Danio rerio lamtor5 (Ragulator complex protein LAMTOR5)

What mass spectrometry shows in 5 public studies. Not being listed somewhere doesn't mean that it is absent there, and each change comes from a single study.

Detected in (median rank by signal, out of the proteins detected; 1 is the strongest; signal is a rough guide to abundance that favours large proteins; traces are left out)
liver: #1300 of 5200 (1 study)
endothelial cells: #900 of 2000 (1 study)
larval trunk: #2500 of 5700 (1 study)
embryo: #2400 of 3800 (1 study)
ventricle: #3100 of 5000 (1 study)
atrium: #3500 of 5300 (1 study)